# Positive-ion lipid species detected in the canine cancer cell line CML6M

Cells of the canine cancer line CML6M, part of an established veterinary tumour cell line panel, were maintained in RPMI 1640 with 10% fetal bovine serum, washed and pelleted at one million cells per sample. Lipids were extracted with methyl-tert-butyl ether and measured by reversed-phase LC-MS with positive ionisation. Lipid composition, particularly polyunsaturated fatty acyl content, is thought to shape sensitivity to ferroptosis.

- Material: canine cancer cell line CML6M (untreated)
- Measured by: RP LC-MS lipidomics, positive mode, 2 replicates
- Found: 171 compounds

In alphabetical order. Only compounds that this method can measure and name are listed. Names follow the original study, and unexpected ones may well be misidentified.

CE 16:0; CE 16:1; CE 17:1; CE 18:1; CE 18:2; CE 18:3; CE 20:1; CE 20:2; CE 20:3; CE 20:4; CE 20:5.
CE 22:1; CE 22:2; CE 22:3; CE 22:4; CE 22:5; CE 22:6; CE 24:1; CE 24:4; CE 24:6; Cer 18:0;O2/16:0; Cer 18:0;O2/24:0.
Cer 18:0;O2/24:1; Cer 18:1;O/20:0; Cer 18:1;O/22:0; Cer 18:1;O/24:0; Cer 18:1;O/24:1; Cer 18:1;O/26:1 (tentative); Cer 18:1;O2/14:0; Cer 18:1;O2/15:0; Cer 18:1;O2/16:0; Cer 18:1;O2/18:0; Cer 18:1;O2/20:0.
Cer 18:1;O2/22:0; Cer 18:1;O2/22:1: detected in 1 of 2; Cer 18:1;O2/24:0; Cer 18:1;O2/24:1; Cer 18:1;O2/26:1; Cer 18:2;O2/16:0; Cer 18:2;O2/22:0; Cer 18:2;O2/23:0: detected in 1 of 2; Cer 18:2;O2/24:0; Coenzyme Q10; DG 14:0_16:0.
DG 14:0_16:1; DG 15:0_15:0; DG 16:0_16:0; DG 16:0_16:1; DG 16:0_17:1; DG 16:0_18:0; DG 16:0_18:1; DG 16:0_20:3; DG 16:0_20:4; DG 16:0_22:1; DG 16:0_24:1.
DG 16:1_18:1; DG 16:1_24:0: detected in 1 of 2; DG 17:2_18:0; DG 18:0_18:0; DG 18:0_18:1; DG 18:0_20:2; DG 18:0_20:4; DG 18:0_22:3 (tentative); DG 18:0_22:4; DG 18:0_22:5; DG 18:1_18:1.
DG 18:1_18:2; DG 18:1_19:1; DG 18:1_20:2; DG 18:1_20:4; DG 18:1_22:1; DG 18:1_22:2; DG 18:1_22:3 (tentative); DG 18:1_22:4; DG 18:1_22:5; DG 18:1_22:6; DG 18:1_24:1.
DG 18:1_24:4: detected in 1 of 2; Hex2Cer 18:1;O2/16:0; Hex2Cer 18:1;O2/24:0; Hex2Cer 18:1;O2/24:1; Hex3Cer 18:1;O2/24:0; Hex3Cer 18:1;O2/24:1; HexCer 18:1;O2/16:0; HexCer 18:1;O2/22:0; HexCer 18:2;O2/16:0; SM 32:0;O2; SM 32:1;O2.
SM 32:2;O2; SM 33:1;O2; SM 34:0;O2; SM 34:1;O2; SM 34:2;O2; SM 35:1;O2; SM 36:0;O2; SM 36:1;O2; SM 36:2;O2; SM 38:0;O2; SM 38:1;O2.
SM 38:2;O2; SM 40:0;O2; SM 40:1;O2; SM 41:1;O2; SM 42:1;O2; SM 42:2;O2; SM 42:3;O2; SM 44:2;O2; ST 27:1;O; ST 27:2;O; TG 12:0_12:0_16:0: detected in 1 of 2.
TG 12:0_14:0_16:0; TG 13:0_14:0_16:0; TG 14:0_14:0_16:0; TG 14:0_14:0_16:1; TG 14:0_15:0_16:0; TG 14:0_15:0_18:1; TG 14:0_15:0_18:4; TG 14:0_16:0_16:0; TG 14:0_16:0_16:1; TG 14:0_16:0_18:1; TG 14:0_16:1_17:1.
TG 15:0_16:0_16:0; TG 15:0_16:0_18:1; TG 15:0_16:1_18:1; TG 16:0_16:0_16:0; TG 16:0_16:0_18:0; TG 16:0_16:0_18:1; TG 16:0_16:1_18:1; TG 16:0_16:1_22:6; TG 16:0_17:0_18:0; TG 16:0_17:0_18:1; TG 16:0_17:1_18:1.
TG 16:0_18:0_18:0; TG 16:0_18:0_18:1; TG 16:0_18:0_20:0: detected in 1 of 2; TG 16:0_18:1_18:1; TG 16:0_18:1_22:0; TG 16:0_18:1_22:1; TG 16:0_18:1_22:5; TG 16:0_18:1_22:6; TG 16:0_18:1_24:1; TG 16:0_18:2_20:4; TG 16:1_16:1_20:4.
TG 16:1_18:1_18:3; TG 16:1_18:1_20:3; TG 16:1_18:1_22:6; TG 16:1_18:1_24:1; TG 17:0_18:1_18:1; TG 17:1_18:1_18:2; TG 17:1_18:1_20:2; TG 17:1_18:1_20:3; TG 17:1_18:1_22:1; TG 17:1_18:1_22:3 (tentative); TG 18:0_18:0_18:1.
TG 18:0_18:1_18:1; TG 18:0_18:1_19:1; TG 18:0_18:1_20:3; TG 18:1_18:1_18:1; TG 18:1_18:1_18:2; TG 18:1_18:1_19:1; TG 18:1_18:1_20:1; TG 18:1_18:1_20:3; TG 18:1_18:1_22:2; TG 18:1_18:1_22:4; TG 18:1_18:1_22:5.
TG 18:1_18:1_22:6; TG 18:1_18:1_24:0; TG 18:1_18:2_22:6; TG 18:1_18:2_24:1; TG 18:1_19:1_20:2; TG 18:1_20:1_22:3.

Cholesteryl esters are diverse here, from CE 16:0 through polyunsaturated forms such as CE 20:4, CE 22:6 and very-long-chain esters. Diacylglycerols include many arachidonate- and docosapolyenoate-containing species, e.g. DG 18:0_20:4, DG 18:0_22:5 and DG 18:1_22:6. Sphingolipids extend to trihexosylceramides.